**XP_017272165.1 actin, cytoplasmic 1 in Kryptolebias marmoratus**

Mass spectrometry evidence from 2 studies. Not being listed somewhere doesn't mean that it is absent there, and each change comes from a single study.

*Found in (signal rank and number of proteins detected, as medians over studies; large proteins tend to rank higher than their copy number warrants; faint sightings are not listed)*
  forebrain	rank 5 of 1200 (1 study)
  brain	rank 6 of 810 (1 study)
  gonad	rank 78 of 370 (1 study)
  liver	rank 260 of 800 (1 study)